# Neurospora crassa NCU04757 – Altered inheritance of mitochondria protein 21 [Q7S696]

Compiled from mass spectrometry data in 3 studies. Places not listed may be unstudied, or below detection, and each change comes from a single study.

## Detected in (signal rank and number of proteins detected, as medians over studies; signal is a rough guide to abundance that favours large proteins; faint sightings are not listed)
- conidia; rank 800 of 3600 (1 study)
- mycelium; rank 810 of 3600 (1 study)
- cultured cells; rank 1000 of 3200 (2 studies, 900 to 1100)